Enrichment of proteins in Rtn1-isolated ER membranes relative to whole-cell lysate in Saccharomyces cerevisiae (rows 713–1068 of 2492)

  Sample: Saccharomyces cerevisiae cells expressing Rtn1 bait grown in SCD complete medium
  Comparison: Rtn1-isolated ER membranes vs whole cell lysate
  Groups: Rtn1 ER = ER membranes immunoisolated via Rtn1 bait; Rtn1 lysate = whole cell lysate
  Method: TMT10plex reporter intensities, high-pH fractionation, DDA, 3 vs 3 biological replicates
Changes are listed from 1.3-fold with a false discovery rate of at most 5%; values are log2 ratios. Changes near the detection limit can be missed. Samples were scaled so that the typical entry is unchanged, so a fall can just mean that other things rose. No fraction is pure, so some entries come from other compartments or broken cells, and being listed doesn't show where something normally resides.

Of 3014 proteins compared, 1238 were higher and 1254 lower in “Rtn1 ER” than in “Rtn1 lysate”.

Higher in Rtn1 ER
symbol	description	log2 fold change
OST6	Dolichyl-diphosphooligosaccharide--protein glycosyltransferase subunit OST6	+3.6
ESBP6	Uncharacterized transporter ESBP6	+3.6
TRK1	High-affinity potassium transport protein	+3.6
ERG24	Delta(14)-sterol reductase ERG24	+3.6
RSN1	Uncharacterized protein RSN1	+3.6
ADP1	Probable ATP-dependent permease	+3.6
SSO1	Protein SSO1	+3.6
TMS1	Membrane protein TMS1	+3.6
WSC2	Cell wall integrity and stress response component 2	+3.6
YCR023C	Major facilitator superfamily domain-containing protein YCR023C	+3.6
OSW7	Outer spore wall protein 7	+3.6
YHR045W	Putative uncharacterized protein YHR045W	+3.6
VBA1	Vacuolar basic amino acid transporter 1	+3.6
VTC4	Vacuolar transporter chaperone complex subunit 4	+3.6
LOA1	Lysophosphatidic acid:oleoyl-CoA acyltransferase 1	+3.6
YIL067C	Uncharacterized protein YIL067C	+3.6
MNS1	Endoplasmic reticulum mannosyl-oligosaccharide 1,2-alpha-mannosidase	+3.6
SFT2	Protein transport protein SFT2	+3.6
NHA1	Na(+)/H(+) antiporter	+3.6
SHO1	High osmolarity signaling protein SHO1	+3.6
ERG29	Ergosterol biosynthesis protein 29	+3.6
NCR1	NPC intracellular sterol transporter 1-related protein 1	+3.6
FTH1	Iron transporter FTH1	+3.6
PER1	Protein PER1	+3.6
TPO1	Polyamine transporter 1	+3.6
SRF1	Regulator of phospholipase D SRF1	+3.6
YPR098C	Uncharacterized mitochondrial outer membrane protein YPR098C	+3.6
KEX2	Kexin	+3.6
EPS1	ER-retained PMA1-suppressing protein 1	+3.6
SEC11	Signal peptidase complex catalytic subunit SEC11	+3.6
HMG2	3-hydroxy-3-methylglutaryl-coenzyme A reductase 2	+3.6
VCX1	Vacuolar calcium ion transporter	+3.6
YNL115C	Uncharacterized vacuolar membrane protein YNL115C	+3.6
AGP2	General amino acid permease AGP2	+3.6
ZRG17	Protein ZRG17	+3.6
PFF1	Vacuolar membrane protease	+3.6
MNL2	Putative endoplasmic reticulum mannosidase MNL2	+3.6
ENV10	SRP-independent targeting protein 2	+3.5
HMG1	3-hydroxy-3-methylglutaryl-coenzyme A reductase 1	+3.5
MRL1	Mannose 6-phosphate receptor-like protein 1	+3.5
PEX2	Peroxisomal biogenesis factor 2	+3.5
CHS1	Chitin synthase 1	+3.5
NEO1	Phospholipid-transporting ATPase NEO1	+3.5
YPK9	Vacuolar cation-transporting ATPase YPK9	+3.5
GNT1	Glucose N-acetyltransferase 1	+3.5
STE13	Dipeptidyl aminopeptidase A	+3.5
NDC1	Nucleoporin NDC1	+3.5
NUR1	Nuclear rim protein 1	+3.5
STE2	Pheromone alpha factor receptor	+3.5
VPH1	V-type proton ATPase subunit a, vacuolar isoform	+3.5
TMN3	Transmembrane 9 superfamily member 3	+3.5
YNL320W	Uncharacterized membrane protein YNL320W	+3.5
PHO90	Low-affinity phosphate transporter PHO90	+3.5
PDR15	ATP-dependent permease PDR15	+3.5
CCC1	Protein CCC1	+3.5
STB2	Protein STB2	+3.5
OST2	Dolichyl-diphosphooligosaccharide--protein glycosyltransferase subunit OST2	+3.5
ERG27	3-keto-steroid reductase ERG27	+3.5
YRO2	Protein YRO2	+3.5
STE24	CAAX prenyl protease 1	+3.5
PMA1	Plasma membrane ATPase 1	+3.5
PEX27	Peroxisomal membrane protein PEX27	+3.5
PEP1	Vacuolar protein sorting/targeting protein VPS10	+3.5
AIM6	Altered inheritance of mitochondria protein 6	+3.5
DAP2	Dipeptidyl aminopeptidase B	+3.5
VTI1	t-SNARE VTI1	+3.5
PHO84	Inorganic phosphate transporter PHO84	+3.5
VTH1	VPS10 homolog 1	+3.5
ELO2	Fatty acid elongase 2	+3.5
ERG26	Sterol-4-alpha-carboxylate 3-dehydrogenase ERG26, decarboxylating	+3.5
QDR3	Quinidine resistance protein 3	+3.5
HXT3	Low-affinity glucose transporter HXT3	+3.5
ATG27	Autophagy-related protein 27	+3.5
ATH1	Periplasmic acid trehalase ATH1	+3.5
YOR1	Oligomycin resistance ATP-dependent permease YOR1	+3.5
MSC7	Putative aldehyde dehydrogenase-like protein YHR039C	+3.5
RAX1	Bud site selection protein RAX1	+3.4
RPL15A	Large ribosomal subunit protein eL15A	+3.4
RMD1	Sporulation protein RMD1	+3.4
MGA2	Protein MGA2	+3.4
GTT3	Glutathione transferase 3	+3.4
VTC1	Vacuolar transporter chaperone complex subunit 1	+3.4
PMC1	Calcium-transporting ATPase 2	+3.4
TAT1	Valine/tyrosine/tryptophan amino-acid permease 1	+3.4
FET5	Iron transport multicopper oxidase FET5	+3.4
KEX1	Pheromone-processing carboxypeptidase KEX1	+3.4
CCH1	Calcium-channel protein CCH1	+3.4
NBR9	Endonuclease NBR9	+3.4
AIM20	Altered inheritance of mitochondria protein 20	+3.4
STE6	Alpha-factor-transporting ATPase	+3.4
MDM1	Structural protein MDM1	+3.4
YLR326W	Uncharacterized membrane protein YLR326W	+3.4
VTC3	Vacuolar transporter chaperone 3 complex subunit 3	+3.4
BRL1	Nucleus export protein BRL1	+3.4
MSC2	Probable zinc transporter MSC2	+3.4
YEH2	Sterol esterase 2	+3.4
PEX22	Peroxisome assembly protein 22	+3.4
TOS7	Uncharacterized membrane protein TOS7	+3.4
AXL2	Axial budding pattern protein 2	+3.4
PTR2	Peptide transporter PTR2	+3.4
YLR413W	Cell membrane protein YLR413W	+3.3
FMP45	SUR7 family protein FMP45	+3.3
ITR2	Myo-inositol transporter 2	+3.3
ASI1	ERAD-associated E3 ubiquitin-protein ligase ASI1	+3.3
GEF1	Anion/proton exchange transporter GEF1	+3.3
PET9	ADP,ATP carrier protein 2	+3.3
AVT3	Vacuolar amino acid transporter 3	+3.3
NCE102	Non-classical export protein 2	+3.3
OPT1	Oligopeptide transporter 1	+3.3
TVP38	Golgi apparatus membrane protein TVP38	+3.3
YPR063C	Uncharacterized protein YPR063C	+3.3
FTR1	Plasma membrane iron permease	+3.3
MSL5	Branchpoint-bridging protein	+3.3
YOL107W	Transmembrane protein 115 homolog	+3.3
MPS2	Monopolar spindle protein 2	+3.3
ALG13	UDP-N-acetylglucosamine transferase subunit ALG13	+3.3
ERG2	C-8 sterol isomerase ERG2	+3.3
SNG1	Nitrosoguanidine resistance protein SNG1	+3.3
GLD1	Golgi/endosome-localized DSC protein 1	+3.3
AKR2	Probable palmitoyltransferase AKR2	+3.3
CUE4	CUE domain-containing protein CUE4	+3.3
IPT1	Inositolphosphotransferase 1	+3.3
PEX10	Peroxisome biogenesis factor 10	+3.3
LPL1	Lipid droplet phospholipase 1	+3.3
SNQ2	Protein SNQ2	+3.3
PEX11	Peroxisomal membrane protein PMP27	+3.3
LPP1	Lipid phosphate phosphatase 1	+3.3
MAM3	Protein MAM3	+3.3
YMR155W	Uncharacterized membrane protein YMR155W	+3.3
PSD1	Phosphatidylserine decarboxylase proenzyme 1, mitochondrial	+3.3
AIM44	Altered inheritance of mitochondria protein 44	+3.3
DSC2	DSC E3 ubiquitin ligase complex subunit 2	+3.2
SMF3	Iron transporter SMF3	+3.2
PDR12	ATP-dependent permease PDR12	+3.2
GMC1	Putative multicopper oxidase GMC1	+3.2
FMP42	Protein FMP42	+3.2
YKL100C	Probable intramembrane protease YKL100C	+3.2
MNT2	Alpha-1,3-mannosyltransferase MNT2	+3.2
PHO8	Repressible alkaline phosphatase	+3.2
NYV1	Vacuolar v-SNARE NYV1	+3.2
PDR5	Pleiotropic ABC efflux transporter of multiple drugs	+3.2
YIP4	Protein YIP4	+3.2
BSD2	Metal homeostatis protein BSD2	+3.2
RER2	Dehydrodolichyl diphosphate synthase complex subunit RER2	+3.2
ITR1	Myo-inositol transporter 1	+3.2
YLR152C	Uncharacterized transporter YLR152C	+3.2
YPS7	Aspartic proteinase yapsin-7	+3.2
HXT1	Low-affinity glucose transporter HXT1	+3.2
YPT31	GTP-binding protein YPT31/YPT8	+3.2
KCH1	Low affinity K(+) transporter 1	+3.2
HXT5	Probable glucose transporter HXT5	+3.2
IZH3	ADIPOR-like receptor IZH3	+3.2
TPO5	Polyamine transporter TPO5	+3.2
DFG5	Mannan endo-1,6-alpha-mannosidase DFG5	+3.2
SED5	Integral membrane protein SED5	+3.2
POM34	Nucleoporin POM34	+3.2
VBA4	Vacuolar basic amino acid transporter 4	+3.1
VPS64	Vacuolar protein sorting-associated protein 64	+3.1
VSB1	Vacuolar basic amino acid transporter VSB1	+3.1
VPS62	Vacuolar protein sorting-associated protein 62	+3.1
UTR2	Congo red hypersensitive protein 2	+3.1
FOX2	Peroxisomal hydratase-dehydrogenase-epimerase	+3.1
SEC4	Ras-related protein SEC4	+3.1
MRH1	Protein MRH1	+3.1
OST1	Dolichyl-diphosphooligosaccharide--protein glycosyltransferase subunit 1	+3.1
YCK3	Casein kinase I homolog 3	+3.1
YPT32	GTP-binding protein YPT32/YPT11	+3.1
CSG2	Mannosyl phosphorylinositol ceramide synthase regulatory protein CSG2	+3.1
YPQ1	Vacuolar lysine transporter YPQ1	+3.1
HEH2	Inner nuclear membrane protein HEH2	+3.0
ATG9	Autophagy-related protein 9	+3.0
GAS1	1,3-beta-glucanosyltransferase GAS1	+3.0
HMX1	Heme-binding protein HMX1	+3.0
ASI3	Probable ERAD-associated E3 ubiquitin-protein ligase ASI1	+3.0
FET4	Low-affinity Fe(2+) transport protein	+3.0
UFE1	Syntaxin UFE1	+3.0
YPT10	GTP-binding protein YPT10	+3.0
MPS3	Spindle pole body assembly component MPS3	+3.0

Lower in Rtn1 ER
gene	protein	log2 fold change
MRPS18	Small ribosomal subunit protein uS11m	-2.1
DUS1	tRNA-dihydrouridine(16/17) synthase [NAD(P)(+)]	-2.0
TYS1	Tyrosine--tRNA ligase, cytoplasmic	-2.0
GRX3	Monothiol glutaredoxin-3	-2.0
GLO2	Hydroxyacylglutathione hydrolase, cytoplasmic isozyme	-2.0
TAN1	tRNA acetyltransferase TAN1	-2.0
YHR112C	Uncharacterized trans-sulfuration enzyme YHR112C	-2.0
MDG1	Signal transduction protein MDG1	-2.0
ARX1	Probable metalloprotease ARX1	-2.0
NMD3	60S ribosomal export protein NMD3	-2.0
BMH2	Protein BMH2	-2.0
APT1	Adenine phosphoribosyltransferase 1	-2.0
TAF14	Transcription initiation factor TFIID subunit 14	-2.0
CPR7	Peptidyl-prolyl cis-trans isomerase CYP7	-2.0
RKI1	Ribose-5-phosphate isomerase	-2.0
PNC1	Nicotinamidase	-2.0
MDH3	Malate dehydrogenase, peroxisomal	-2.0
KGD2	Dihydrolipoyllysine-residue succinyltransferase component of 2-oxoglutarate dehydrogenase complex, mitochondrial	-2.0
NUP2	Nucleoporin NUP2	-2.0
HSP26	Heat shock protein 26	-2.0
YMR027W	Damage-control phosphatase YMR027W	-2.0
YNK1	Nucleoside diphosphate kinase	-2.0
GPM2	Phosphoglycerate mutase 2	-2.0
BUD14	Bud site selection protein 14	-2.0
SDS22	Protein phosphatase 1 regulatory subunit SDS22	-2.0
MLC1	Myosin light chain 1	-2.0
LSM7	LSM complex subunit LSM7	-2.0
NOP12	Nucleolar protein 12	-2.0
RRP17	Ribosomal RNA-processing protein 17	-2.0
PUP2	Proteasome subunit alpha type-5	-2.0
DPS1	Aspartate--tRNA ligase, cytoplasmic	-2.0
PCM1	Phosphoacetylglucosamine mutase	-2.0
MAK11	Protein MAK11	-2.0
ATE1	Arginyl-tRNA--protein transferase 1	-2.0
MFT1	THO complex subunit MFT1	-2.0
PHO13	4-nitrophenylphosphatase	-2.0
TMA17	Translation machinery-associated protein 17	-2.0
PMI40	Mannose-6-phosphate isomerase	-2.0
KRR1	KRR1 small subunit processome component	-2.0
YJR096W	Uncharacterized oxidoreductase YJR096W	-2.0
RPS26A	Small ribosomal subunit protein eS26A	-2.0
YHB1	Flavohemoprotein	-2.0
RPL12A	Large ribosomal subunit protein uL11A	-2.0
PRB1	Cerevisin	-2.0
DED81	Asparagine--tRNA ligase, cytoplasmic	-2.0
YHI9	Uncharacterized isomerase YHI9	-2.0
CKA2	Casein kinase II subunit alpha'	-2.0
GBP2	Serine/arginine (SR)-type shuttling mRNA binding protein GBP2	-2.0
SSZ1	Ribosome-associated complex subunit SSZ1	-2.0
EFG1	rRNA-processing protein EFG1	-2.0
BAT2	Branched-chain-amino-acid aminotransferase, cytosolic	-2.0
ATP2	ATP synthase subunit beta, mitochondrial	-2.0
ZUO1	Zuotin	-1.9
CKS1	Cyclin-dependent kinases regulatory subunit	-1.9
TIM9	Mitochondrial import inner membrane translocase subunit TIM9	-1.9
VMA7	V-type proton ATPase subunit F	-1.9
RRP43	Exosome complex component RRP43	-1.9
DLD2	D-2-hydroxyglutarate--pyruvate transhydrogenase DLD2	-1.9
FCF2	rRNA-processing protein FCF2	-1.9
MBF1	Multiprotein-bridging factor 1	-1.9
ADE13	Adenylosuccinate lyase	-1.9
HEM12	Uroporphyrinogen decarboxylase	-1.9
RNR4	Ribonucleoside-diphosphate reductase small chain 2	-1.9
YCR102C	Uncharacterized protein YCR102C	-1.9
MRPL16	Large ribosomal subunit protein uL16m	-1.9
RPA43	DNA-directed RNA polymerase I subunit RPA43	-1.9
TPS1	Alpha,alpha-trehalose-phosphate synthase [UDP-forming] 56 kDa subunit	-1.9
RPS12	Small ribosomal subunit protein eS12	-1.9
SUI2	Eukaryotic translation initiation factor 2 subunit alpha	-1.9
HIS4	Histidine biosynthesis trifunctional protein	-1.9
TRM13	tRNA:m(4)X modification enzyme TRM13	-1.9
RRP1	Ribosomal RNA-processing protein 1	-1.9
NSP1	Nucleoporin NSP1	-1.9
RPL43A	Large ribosomal subunit protein eL43A	-1.9
YCR016W	Uncharacterized protein YCR016W	-1.9
YPR148C	Uncharacterized protein YPR148C	-1.9
GUS1	Glutamate--tRNA ligase, cytoplasmic	-1.9
EAP1	Protein EAP1	-1.9
ARG4	Argininosuccinate lyase	-1.9
ASN1	Asparagine synthetase [glutamine-hydrolyzing] 1	-1.9
GLN4	Glutamine--tRNA ligase	-1.9
NOP2	25S rRNA (cytosine(2870)-C(5))-methyltransferase	-1.9
PUF6	Pumilio homology domain family member 6	-1.9
RPL14A	Large ribosomal subunit protein eL14A	-1.9
GLC7	Serine/threonine-protein phosphatase PP1-2	-1.9
UME1	Transcriptional regulatory protein UME1	-1.9
SSF2	Ribosome biogenesis protein SSF2	-1.9
TRM5	tRNA (guanine(37)-N(1))-methyltransferase	-1.8
RPN11	Ubiquitin carboxyl-terminal hydrolase RPN11	-1.8
CRP1	Cruciform DNA-recognizing protein 1	-1.8
IDP1	Isocitrate dehydrogenase [NADP], mitochondrial	-1.8
MET22	3'(2'),5'-bisphosphate nucleotidase	-1.8
SIW14	Inositol diphosphatase SIW14	-1.8
YER152C	Uncharacterized protein YER152C	-1.8
AAP1	Alanine/arginine aminopeptidase	-1.8
TRM10	tRNA (guanine(9)-N1)-methyltransferase	-1.8
ILV3	Dihydroxy-acid dehydratase, mitochondrial	-1.8
HIS1	ATP phosphoribosyltransferase	-1.8
ELP4	Elongator complex protein 4	-1.8
BNA7	Kynurenine formamidase	-1.8
ENT5	Epsin-5	-1.8
SSC1	Import motor subunit, mitochondrial	-1.8
SEC65	Signal recognition particle subunit SEC65	-1.8
SER3	D-3-phosphoglycerate dehydrogenase 1	-1.8
APE2	Aminopeptidase 2, mitochondrial	-1.8
SCL1	Proteasome subunit alpha type-1	-1.8
NHP2	H/ACA ribonucleoprotein complex subunit NHP2	-1.8
RPC19	DNA-directed RNA polymerases I and III subunit RPAC2	-1.8
CST6	ATF/CREB activator 2	-1.8
URA1	Dihydroorotate dehydrogenase (fumarate)	-1.8
HXK1	Hexokinase-1	-1.8
MRPL40	Large ribosomal subunit protein uL24m	-1.8
SRM1	Guanine nucleotide exchange factor SRM1	-1.8
SEC13	Protein transport protein SEC13	-1.8
SHB17	Sedoheptulose 1,7-bisphosphatase	-1.8
TRL1	tRNA ligase	-1.8
ERG10	Acetyl-CoA acetyltransferase	-1.8
SSF1	Ribosome biogenesis protein SSF1	-1.8
MPE1	Protein MPE1	-1.8
PRS4	Ribose-phosphate pyrophosphokinase 4	-1.8
YOL057W	Probable dipeptidyl peptidase 3	-1.8
RPS1B	Small ribosomal subunit protein eS1B	-1.8
AIM3	Altered inheritance of mitochondria protein 3	-1.8
ERV1	Mitochondrial FAD-linked sulfhydryl oxidase ERV1	-1.8
MIS1	C-1-tetrahydrofolate synthase, mitochondrial	-1.8
FIP1	Pre-mRNA polyadenylation factor FIP1	-1.8
YTM1	Ribosome biogenesis protein YTM1	-1.8
HTB1	Histone H2B.1	-1.8
CAP1	F-actin-capping protein subunit alpha	-1.8
GTS1	Protein GTS1	-1.8
PYC1	Pyruvate carboxylase 1	-1.8
DIS3	Exosome complex exonuclease DIS3	-1.8
RRB1	Ribosome assembly protein RRB1	-1.8
GLR1	Glutathione reductase	-1.7
TMA46	Translation machinery-associated protein 46	-1.7
PAA1	Polyamine N-acetyltransferase 1	-1.7
CDC48	Cell division control protein 48	-1.7
MRPS28	Small ribosomal subunit protein uS15m	-1.7
GLY1	Low specificity L-threonine aldolase	-1.7
UBA2	Ubiquitin-activating enzyme E1-like	-1.7
ENT2	Epsin-2	-1.7
UTP7	U3 small nucleolar RNA-associated protein 7	-1.7
DSK2	Ubiquitin domain-containing protein DSK2	-1.7
PPX1	Polyphosphatase	-1.7
AIM21	Altered inheritance of mitochondria protein 21	-1.7
MRP13	Small ribosomal subunit protein mS27	-1.7
AIM41	Altered inheritance of mitochondria protein 41, mitochondrial	-1.7
UTP23	rRNA-processing protein UTP23	-1.7
GOR1	Glyoxylate reductase 1	-1.7
THS1	Threonine--tRNA ligase, cytoplasmic	-1.7
MAE1	NAD-dependent malic enzyme, mitochondrial	-1.7
SHP1	UBX domain-containing protein 1	-1.7
ACH1	Acetyl-CoA hydrolase	-1.7
VRP1	Verprolin	-1.7
SFM1	Protein arginine N-methyltransferase SFM1	-1.7
RPL1A	Large ribosomal subunit protein uL1A	-1.7
AIR2	Protein AIR2	-1.7
BRX1	Ribosome biogenesis protein BRX1	-1.7
TIF5	Eukaryotic translation initiation factor 5	-1.7
YGR017W	Uncharacterized protein YGR017W	-1.7
HMT1	Protein arginine N-methyltransferase 1	-1.7
RNA1	Ran GTPase-activating protein 1	-1.7
YER156C	MYG1 protein YER156C	-1.7
ADE57	Bifunctional purine biosynthetic protein ADE5,7	-1.7
PAC10	Prefoldin subunit 3	-1.7
NFU1	NifU-like protein, mitochondrial	-1.7
MSC6	Meiotic sister-chromatid recombination protein 6, mitochondrial	-1.7
KRI1	Protein KRI1	-1.7
PDP3	NuA3 HAT complex component PDP3	-1.7
LOC1	60S ribosomal subunit assembly/export protein LOC1	-1.7
ERG12	Mevalonate kinase	-1.7
PRO1	Glutamate 5-kinase	-1.7
DUS3	tRNA-dihydrouridine(47) synthase [NAD(P)(+)]	-1.7
LSC1	Succinate--CoA ligase [ADP-forming] subunit alpha, mitochondrial	-1.7
LTV1	Protein LTV1	-1.7
RLF2	Chromatin assembly factor 1 subunit A	-1.7
SEC28	Coatomer subunit epsilon	-1.7
VMA1	V-type proton ATPase catalytic subunit A	-1.7